# Argininosuccinate lyase (H7C0S8), Homo sapiens

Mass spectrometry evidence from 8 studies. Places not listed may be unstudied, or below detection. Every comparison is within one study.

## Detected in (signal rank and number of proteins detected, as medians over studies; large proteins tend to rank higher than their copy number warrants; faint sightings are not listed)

- cancer cell lines; rank 3500 of 7300 (1 study)
- HUVEC-CS cells; rank 4100 of 5900 (1 study)
- HepG2 cells; rank 5100 of 7800 (1 study)
- Mast97 cells; rank 5500 of 8700 (1 study)

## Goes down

- YRDC knockdown vs control knockdown, both in high threonine medium [human GSC456 glioblastoma stem cells]: 1.4-fold (n=4)
- day 60 vs day 5 of maturation, cTnC D65A mutant [human iPSC-derived cardiomyocytes]: 3.4-fold (n=3)
- day 21 of differentiation vs day 0 iPSCs [human Ff-I01 iPSCs differentiated into hepatocyte-like cells in 2D culture]: 2.4-fold (n=3)

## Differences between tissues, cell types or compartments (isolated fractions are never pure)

- hiPS cells vs HEK293 cells, both carrying inducible KRAB-dCas9 [Homo sapiens]: 3.4-fold lower (n=3)